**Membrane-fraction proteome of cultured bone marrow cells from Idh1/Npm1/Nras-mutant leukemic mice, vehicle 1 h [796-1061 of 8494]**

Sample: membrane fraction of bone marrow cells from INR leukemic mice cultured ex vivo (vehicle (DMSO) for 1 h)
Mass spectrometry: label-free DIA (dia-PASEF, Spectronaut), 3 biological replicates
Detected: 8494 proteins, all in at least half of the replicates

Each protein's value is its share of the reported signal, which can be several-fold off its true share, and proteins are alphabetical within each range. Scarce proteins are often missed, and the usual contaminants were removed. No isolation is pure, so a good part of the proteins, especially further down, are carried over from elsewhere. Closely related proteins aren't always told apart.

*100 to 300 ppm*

| gene name | protein name | usual location |
| --- | --- | --- |
| Abcb7 | Iron-sulfur clusters transporter ABCB7, mitochondrial | mitochondrion |
| Abracl | Costars family protein ABRACL |  |
| Acad8 | Isobutyryl-CoA dehydrogenase, mitochondrial | mitochondrion |
| Acod1 | Cis-aconitate decarboxylase | mitochondrion |
| Acot13 | Acyl-coenzyme A thioesterase 13 | cytoplasm and cytosol |
| Acp6 | Lysophosphatidic acid phosphatase type 6 | mitochondrion |
| Acsl5 | Long-chain-fatty-acid--CoA ligase 5 | mitochondrion and endoplasmic reticulum |
| Adpgk | ADP-dependent glucokinase | secreted |
| Agk | Acylglycerol kinase, mitochondrial | mitochondrion |
| Ahcy | Adenosylhomocysteinase | cytoplasm and melanosome |
| Akr1a1 | Aldo-keto reductase family 1 member A1 | cytoplasm and cytosol |
| Alyref | THO complex subunit 4 | nucleus and cytoplasm |
| Anxa11 | Annexin A11 | cytoplasm and melanosome |
| Anxa3 | Annexin A3 |  |
| Ap2a1 | AP-2 complex subunit alpha-1 | cell membrane and membrane |
| Ap2a2 | AP-2 complex subunit alpha-2 | cell membrane and membrane |
| Aprt | Adenine phosphoribosyltransferase | cytoplasm |
| Arf5 | ADP-ribosylation factor 5 | Golgi and cytoplasm |
| Arsb | Arylsulfatase B | lysosome and cell surface |
| Atic | Bifunctional purine biosynthesis protein ATIC | cytoplasm and cytosol |
| Atp1b1 | Sodium/potassium-transporting ATPase subunit beta-1 | cell membrane and apical cell membrane |
| Atp5mj | ATP synthase F(0) complex subunit j, mitochondrial | mitochondrion |
| Atp6ap1 | V-type proton ATPase subunit S1 | endoplasmic reticulum and cytoplasmic vesicle |
| Atp6ap2 | Renin receptor | endoplasmic reticulum and lysosome |
| Atp6v1g1 | V-type proton ATPase subunit G 1 | apical cell membrane |
| Atp6v1h | V-type proton ATPase subunit H | cytoplasmic vesicle and clathrin-coated vesicle membrane |
| Bclaf1 | Bcl-2-associated transcription factor 1 | cytoplasm and nucleus |
| Bin2 | Bridging integrator 2 | cytoplasm and cell projection |
| C2cd2 | C2 domain-containing protein 2 | membrane |
| Cct2 | T-complex protein 1 subunit beta | cytoplasm |
| Cct4 | T-complex protein 1 subunit delta | cytoplasm and melanosome |
| Cct6a | T-complex protein 1 subunit zeta | cytoplasm |
| Cd36 | Platelet glycoprotein 4 | cell membrane and apical cell membrane |
| Cept1 | Choline/ethanolaminephosphotransferase 1 | endoplasmic reticulum and nucleus |
| Chd4 | Chromodomain-helicase-DNA-binding protein 4 | nucleus and cytoplasm |
| Clptm1 | Putative lipid scramblase CLPTM1 | membrane |
| Clpx | ATP-dependent clpX-like chaperone, mitochondrial | mitochondrion |
| Cndp2 | Cytosolic non-specific dipeptidase | cytoplasm |
| Cnn2 | Calponin-2 |  |
| Cnp | 2',3'-cyclic-nucleotide 3'-phosphodiesterase | membrane and melanosome |
| Cnpy3 | Protein canopy homolog 3 | endoplasmic reticulum |
| Cnpy4 | Protein canopy homolog 4 | secreted |
| Copb1 | Coatomer subunit beta | cytoplasm and Golgi |
| Copg2 | Coatomer subunit gamma-2 | cytoplasm and cytosol |
| Coro7 | Coronin-7 | Golgi and cytoplasmic vesicle |
| Cox6a1 | Cytochrome c oxidase subunit 6A1, mitochondrial | mitochondrion |
| Cox7a2 | Cytochrome c oxidase subunit 7A2, mitochondrial | mitochondrion |
| Cpt2 | Carnitine O-palmitoyltransferase 2, mitochondrial | mitochondrion |
| Csf1r | Macrophage colony-stimulating factor 1 receptor | cell membrane |
| Csk | Tyrosine-protein kinase CSK | cytoplasm and cell membrane |
| Ctsa | Lysosomal protective protein | lysosome |
| Ctss | Cathepsin S | lysosome and secreted |
| Cwf19l1 | CWF19-like protein 1 |  |
| Cyb5b | Cytochrome b5 type B | mitochondrion |
| Cyp4f3 | Cytochrome P450 4F3 | endoplasmic reticulum and microsome membrane |
| Dars1 | Aspartate--tRNA ligase, cytoplasmic | cytoplasm |
| Dbi | Acyl-CoA-binding protein | endoplasmic reticulum and Golgi |
| Ddrgk1 | DDRGK domain-containing protein 1 | endoplasmic reticulum |
| Derl1 | Derlin-1 | endoplasmic reticulum |
| Dguok | Deoxyguanosine kinase, mitochondrial | mitochondrion and cytoplasm |
| Dhodh | Dihydroorotate dehydrogenase (quinone), mitochondrial | mitochondrion |
| Dhrs4 | Dehydrogenase/reductase SDR family member 4 | peroxisome |
| Dhx15 | ATP-dependent RNA helicase DHX15 | nucleus and nucleolus |
| Dkc1 | H/ACA ribonucleoprotein complex subunit DKC1 | nucleus and nucleolus |
| Dnajc10 | DnaJ homolog subfamily C member 10 | endoplasmic reticulum |
| Dnm2 | Dynamin-2 | cytoplasm and cytoskeleton |
| Dock2 | Dedicator of cytokinesis protein 2 | endomembrane system and cytoplasm |
| Dstn | Destrin |  |
| Dync1h1 | Cytoplasmic dynein 1 heavy chain 1 | cytoplasm and cytoskeleton |
| Eef1b | Elongation factor 1-beta |  |
| Elmo1 | Engulfment and cell motility protein 1 | cytoplasm and cell membrane |
| Emc1 | ER membrane protein complex subunit 1 | endoplasmic reticulum |
| Endod1 | Endonuclease domain-containing 1 protein | secreted |
| Erbin | Erbin | cell junction and hemidesmosome |
| Ergic1 | Endoplasmic reticulum-Golgi intermediate compartment protein 1 | endoplasmic reticulum and Golgi |
| Erlin2 | Erlin-2 | endoplasmic reticulum |
| Ero1b | ERO1-like protein beta | endoplasmic reticulum |
| Fads2 | Acyl-CoA 6-desaturase | endoplasmic reticulum |
| Faf2 | FAS-associated factor 2 | cytoplasm and lipid droplet |
| Fdxr | NADPH:adrenodoxin oxidoreductase, mitochondrial | mitochondrion |
| Fgr | Tyrosine-protein kinase Fgr | cell membrane and cell projection |
| Fkbp1a | Peptidyl-prolyl cis-trans isomerase FKBP1A | cytoplasm and cytosol |
| Fkbp8 | Peptidyl-prolyl cis-trans isomerase FKBP8 | mitochondrion |
| G3bp1 | Ras GTPase-activating protein-binding protein 1 | cytoplasm and cytosol |
| Galns | N-acetylgalactosamine-6-sulfatase | lysosome |
| Glrx5 | Glutaredoxin-related protein 5, mitochondrial | mitochondrion |
| Gltp | Glycolipid transfer protein | cytoplasm |
| Gna13 | Guanine nucleotide-binding protein subunit alpha-13 | membrane and melanosome |
| Gnaq | Guanine nucleotide-binding protein G(q) subunit alpha | cell membrane and Golgi |
| Gnas | Guanine nucleotide-binding protein G(s) subunit alpha isoforms XLas | cell membrane and apical cell membrane |
| Gng5 | Guanine nucleotide-binding protein G(I)/G(S)/G(O) subunit gamma-5 | cell membrane |
| Gorasp2 | Golgi reassembly-stacking protein 2 | Golgi and endoplasmic reticulum |
| Gpx4 | Phospholipid hydroperoxide glutathione peroxidase GPX4 | mitochondrion and cytoplasm |
| Grb2 | Growth factor receptor-bound protein 2 | nucleus and cytoplasm |
| Gsto1 | Glutathione S-transferase omega-1 | cytoplasm and cytosol |
| Hbb-b1 | Hemoglobin subunit beta-1 |  |
| Hck | Tyrosine-protein kinase HCK | cytoplasmic vesicle and secretory vesicle |
| Hcls1 | Hematopoietic lineage cell-specific protein | mitochondrion |
| Hdac1 | Histone deacetylase 1 | nucleus |
| Hdgf | Hepatoma-derived growth factor | nucleus and cytoplasm |
| Hdlbp | Vigilin | cytoplasm and nucleus |
| Hexb | Beta-hexosaminidase subunit beta | lysosome and cytoplasmic vesicle |
| Hnrnpdl | Heterogeneous nuclear ribonucleoprotein D-like | nucleus and cytoplasm |
| Hnrnph2 | Heterogeneous nuclear ribonucleoprotein H2 | nucleus and nucleoplasm |
| Hp1bp3 | Heterochromatin protein 1-binding protein 3 | nucleus and chromosome |
| Hprt1 | Hypoxanthine-guanine phosphoribosyltransferase | cytoplasm |
| Hsd11b1 | 11-beta-hydroxysteroid dehydrogenase 1 | endoplasmic reticulum |
| Hsdl1 | Inactive hydroxysteroid dehydrogenase-like protein 1 | mitochondrion |
| Hspa4 | Heat shock 70 kDa protein 4 | cytoplasm |
| Htatip2 | Protein HTATIP2 | cytoplasm |
| Idh1 | Isocitrate dehydrogenase [NADP] cytoplasmic | cytoplasm and cytosol |
| Ilf3 | Interleukin enhancer-binding factor 3 | nucleus and nucleolus |
| Ilk | Scaffold protein ILK | cell junction and focal adhesion |
| Inpp5d | Phosphatidylinositol 3,4,5-trisphosphate 5-phosphatase 1 | cytoplasm and cell membrane |
| Ints6l | Integrator complex subunit 6-like |  |
| Iqgap2 | Ras GTPase-activating-like protein IQGAP2 |  |
| Irgm1 | Immunity-related GTPase family M protein 1 | Golgi and cell membrane |
| Itga4 | Integrin alpha-4 | membrane |
| Itgb7 | Integrin beta-7 | cell membrane |
| Jak1 | Tyrosine-protein kinase JAK1 | endomembrane system |
| Kctd12 | BTB/POZ domain-containing protein KCTD12 | presynaptic cell membrane and postsynaptic cell membrane |
| Kyat3 | Kynurenine--oxoglutarate transaminase 3 |  |
| Lap3 | Cytosol aminopeptidase | cytoplasm |
| Ldhb | L-lactate dehydrogenase B chain | cytoplasm and mitochondrion |
| Lgals3bp | Galectin-3-binding protein | secreted and extracellular space |
| Lipa | Lysosomal acid lipase/cholesteryl ester hydrolase | lysosome |
| Lnpk | Endoplasmic reticulum junction formation protein lunapark | endoplasmic reticulum |
| Lpcat3 | Lysophospholipid acyltransferase 5 | endoplasmic reticulum |
| Lss | Lanosterol synthase | endoplasmic reticulum |
| Magt1 | Dolichyl-diphosphooligosaccharide--protein glycosyltransferase subunit MAGT1 | cell membrane and endoplasmic reticulum |
| Manf | Mesencephalic astrocyte-derived neurotrophic factor | secreted and endoplasmic reticulum |
| Mapk1 | Mitogen-activated protein kinase 1 | cytoplasm and cytoskeleton |
| Mbnl1 | Muscleblind-like protein 1 | nucleus and cytoplasm |
| Mbnl2 | Muscleblind-like protein 2 | nucleus and cytoplasm |
| Mcm4 | DNA replication licensing factor MCM4 | nucleus and chromosome |
| Mcpt8 | Mast cell protease 8 | secreted and cytoplasmic granule |
| Mif | Macrophage migration inhibitory factor | secreted and cytoplasm |
| Mpp1 | 55 kDa erythrocyte membrane protein | cell membrane and cell projection |
| Mpst | 3-mercaptopyruvate sulfurtransferase | cytoplasm and mitochondrion |
| Mrpl12 | Large ribosomal subunit protein bL12m | mitochondrion |
| Mrps34 | Small ribosomal subunit protein mS34 | mitochondrion |
| Msra | Mitochondrial peptide methionine sulfoxide reductase | mitochondrion and cytoplasm |
| Mta2 | Metastasis-associated protein MTA2 | nucleus |
| Mtatp8 | ATP synthase F(0) complex subunit 8 | mitochondrion |
| Myadm | Myeloid-associated differentiation marker | membrane |
| Myh14 | Myosin-14 |  |
| Myh4 | Myosin-4 | cytoplasm and myofibril |
| Myo1c | Unconventional myosin-Ic | cytoplasm and nucleus |
| Myo1d | Unconventional myosin-Id | cytoplasm and perikaryon |
| Naca | Nascent polypeptide-associated complex subunit alpha, muscle-specific form | cytoplasm and nucleus |
| Nap1l4 | Nucleosome assembly protein 1-like 4 | nucleus and cytoplasm |
| Naxe | NAD(P)H-hydrate epimerase | mitochondrion and secreted |
| Ncf2 | Neutrophil cytosol factor 2 | cytoplasm |
| Ncf4 | Neutrophil cytosol factor 4 | cytoplasm and cytosol |
| Ndufa12 | NADH dehydrogenase [ubiquinone] 1 alpha subcomplex subunit 12 | mitochondrion |
| Ndufa2 | NADH dehydrogenase [ubiquinone] 1 alpha subcomplex subunit 2 | mitochondrion |
| Ndufb6 | NADH dehydrogenase [ubiquinone] 1 beta subcomplex subunit 6 | mitochondrion |
| Ndufb7 | NADH dehydrogenase [ubiquinone] 1 beta subcomplex subunit 7 | mitochondrion |
| Ndufc2 | NADH dehydrogenase [ubiquinone] 1 subunit C2 | mitochondrion |
| Nipsnap2 | Protein NipSnap homolog 2 | mitochondrion and cytoplasm |
| Nipsnap3b | Protein NipSnap homolog 3B | cytoplasm and cytosol |
| Nme2 | Nucleoside diphosphate kinase B | cytoplasm and cell projection |
| Nnt | NAD(P) transhydrogenase, mitochondrial | mitochondrion |
| Nptn | Neuroplastin | cell membrane and postsynaptic density |
| Nudt21 | Cleavage and polyadenylation specificity factor subunit 5 | nucleus and cytoplasm |
| Numa1 | Nuclear mitotic apparatus protein 1 | nucleus and nucleoplasm |
| Ostf1 | Osteoclast-stimulating factor 1 | cytoplasm |
| Palm | Paralemmin-1 | cell membrane and cell projection |
| Parp1 | Poly [ADP-ribose] polymerase 1 | chromosome and nucleus |
| Pdhx | Pyruvate dehydrogenase protein X component, mitochondrial | mitochondrion |
| Pebp1 | Phosphatidylethanolamine-binding protein 1 | cytoplasm |
| Phgdh | D-3-phosphoglycerate dehydrogenase |  |
| Picalm | Phosphatidylinositol-binding clathrin assembly protein | cell membrane and membrane |
| Pigs | GPI-anchor transamidase component PIGS | endoplasmic reticulum |
| Plek | Pleckstrin |  |
| Pmpcb | Mitochondrial-processing peptidase subunit beta | mitochondrion |
| Pnp | Purine nucleoside phosphorylase | cytoplasm |
| Ppa2 | Inorganic pyrophosphatase 2, mitochondrial | mitochondrion |
| Prcp | Lysosomal Pro-X carboxypeptidase | lysosome |
| Prdx2 | Peroxiredoxin-2 | cytoplasm |
| Prpf8 | Pre-mRNA-processing-splicing factor 8 | nucleus |
| Psma7 | Proteasome subunit alpha type-7 | cytoplasm and nucleus |
| Ptgr3 | Prostaglandin reductase-3 | peroxisome |
| Pyhin1 | Pyrin and HIN domain-containing protein 1 | nucleus |
| Qki | KH domain-containing RNA-binding protein QKI | cytoplasm and nucleus |
| Rab5b | Ras-related protein Rab-5B | cell membrane and early endosome membrane |
| Ranbp1 | Ran-specific GTPase-activating protein |  |
| Rangap1 | Ran GTPase-activating protein 1 | cytoplasm and nucleus |
| Rap2c | Ras-related protein Rap-2c | cytoplasm and recycling endosome membrane |
| Rbbp7 | Histone-binding protein RBBP7 | nucleus |
| Rbm14 | RNA-binding protein 14 | nucleus and nucleolus |
| Rdh11 | Retinol dehydrogenase 11 | endoplasmic reticulum |
| Retreg3 | Reticulophagy regulator 3 | endoplasmic reticulum |
| Rpl21 | Large ribosomal subunit protein eL21 | cytoplasm and cytosol |
| Rpl23 | Large ribosomal subunit protein uL14 | cytoplasm |
| Rpl29 | Large ribosomal subunit protein eL29 | cytoplasm |
| Rpl32 | Large ribosomal subunit protein eL32 | cytoplasm |
| Rpl35 | Large ribosomal subunit protein uL29 | cytoplasm |
| Rpl36 | Large ribosomal subunit protein eL36 | cytoplasm and cytosol |
| Rpl9 | Large ribosomal subunit protein uL6 | cytoplasm |
| Rps10 | Small ribosomal subunit protein eS10 | cytoplasm and nucleus |
| Rps17 | Small ribosomal subunit protein eS17 | cytoplasm and nucleus |
| Rsu1 | Ras suppressor protein 1 |  |
| Ruvbl2 | RuvB-like 2 | nucleus and nucleoplasm |
| S100a4 | Protein S100-A4 | secreted and nucleus |
| Samhd1 | Deoxynucleoside triphosphate triphosphohydrolase SAMHD1 | nucleus and chromosome |
| Sar1b | Small COPII coat GTPase SAR1B | endoplasmic reticulum and Golgi |
| Scamp2 | Secretory carrier-associated membrane protein 2 | Golgi and recycling endosome membrane |
| Sec63 | Translocation protein SEC63 homolog | endoplasmic reticulum |
| Selenot | Thioredoxin reductase-like selenoprotein T | endoplasmic reticulum |
| Septin2 | Septin-2 | cytoplasm and cytoskeleton |
| Septin7 | Septin-7 | cytoplasm and chromosome |
| Septin9 | Septin-9 | cytoplasm and cytoskeleton |
| Serbp1 | SERPINE1 mRNA-binding protein 1 | cytoplasm and nucleus |
| Sf3a1 | Splicing factor 3A subunit 1 | nucleus |
| Sf3a3 | Splicing factor 3A subunit 3 | nucleus |
| Sf3b2 | Splicing factor 3B subunit 2 | nucleus |
| Sf3b3 | Splicing factor 3B subunit 3 | nucleus |
| Slc16a3 | Monocarboxylate transporter 4 | cell membrane and basolateral cell membrane |
| Slc25a20 | Mitochondrial carnitine/acylcarnitine carrier protein | mitochondrion |
| Smpdl3a | Cyclic GMP-AMP phosphodiesterase SMPDL3A | secreted |
| Snrpa1 | U2 small nuclear ribonucleoprotein A' | nucleus |
| Snrpf | Small nuclear ribonucleoprotein F | cytoplasm and cytosol |
| Snx3 | Sorting nexin-3 | early endosome and cytoplasmic vesicle |
| Spn | Leukosialin | membrane and cell projection |
| Sptan1 | Spectrin alpha chain, non-erythrocytic 1 | cytoplasm and cytoskeleton |
| Sptlc1 | Serine palmitoyltransferase 1 | endoplasmic reticulum |
| Sptlc2 | Serine palmitoyltransferase 2 | endoplasmic reticulum |
| Sqle | Squalene monooxygenase | microsome membrane and endoplasmic reticulum |
| Srsf5 | Serine/arginine-rich splicing factor 5 | nucleus |
| Srsf6 | Serine/arginine-rich splicing factor 6 | nucleus |
| Ssbp1 | Single-stranded DNA-binding protein, mitochondrial | mitochondrion |
| Stmn1 | Stathmin | cytoplasm and cytoskeleton |
| Stt3b | Dolichyl-diphosphooligosaccharide--protein glycosyltransferase subunit STT3B | endoplasmic reticulum |
| Stx12 | Syntaxin-12 | endosome membrane and Golgi |
| Stxbp2 | Syntaxin-binding protein 2 |  |
| Syngr2 | Synaptogyrin-2 | cytoplasmic vesicle membrane and cytoplasmic vesicle |
| Sypl1 | Synaptophysin-like protein 1 | cytoplasmic vesicle membrane and melanosome |
| Tcea1 | Transcription elongation factor A protein 1 | nucleus |
| Tcp1 | T-complex protein 1 subunit alpha | cytoplasm and cytosol |
| Tfrc | Transferrin receptor protein 1 | cell membrane and melanosome |
| Tmed4 | Transmembrane emp24 domain-containing protein 4 | endoplasmic reticulum |
| Tor1b | Torsin-1B | endoplasmic reticulum and nucleus |
| Tor3a | Torsin-3A | cytoplasm and endoplasmic reticulum |
| Tpd52 | Tumor protein D52 |  |
| Tpd52l2 | Tumor protein D54 |  |
| Tpr | Nucleoprotein TPR | nucleus and nuclear pore complex |
| Tram1 | Translocating chain-associated membrane protein 1 | endoplasmic reticulum |
| Trappc12 | Trafficking protein particle complex subunit 12 | endoplasmic reticulum and nucleus |
| Trex1 | Three-prime repair exonuclease 1 | nucleus and cytoplasm |
| Tsfm | Elongation factor Ts, mitochondrial | mitochondrion |
| Tuba4a | Tubulin alpha-4A chain | cytoplasm and cytoskeleton |
| Ube2v2 | Ubiquitin-conjugating enzyme E2 variant 2 |  |
| Ufd1 | Ubiquitin recognition factor in ER-associated degradation protein 1 | nucleus and cytoplasm |
| Ufl1 | E3 UFM1-protein ligase 1 | endoplasmic reticulum and cytoplasm |
| Uqcrh | Cytochrome b-c1 complex subunit 6, mitochondrial | mitochondrion |
| Vamp3 | Vesicle-associated membrane protein 3 | early endosome membrane and recycling endosome membrane |
| Vasp | Vasodilator-stimulated phosphoprotein | cytoplasm and cytoskeleton |
| Vkorc1 | Vitamin K epoxide reductase complex subunit 1 | endoplasmic reticulum |
| Vma21 | Vacuolar ATPase assembly integral membrane protein Vma21 | endoplasmic reticulum and cytoplasmic vesicle |
| Vps35 | Vacuolar protein sorting-associated protein 35 | cytoplasm and membrane |
| Vrk1 | Serine/threonine-protein kinase VRK1 | nucleus and cytoplasm |
| Wasf1 | Actin-binding protein WASF1 | cytoplasm and cytoskeleton |
| Xpo1 | Exportin-1 | cytoplasm and nucleus |
| Ywhah | 14-3-3 protein eta | cytoplasm |
| Znf207 | BUB3-interacting and GLEBS motif-containing protein ZNF207 | nucleus and chromosome |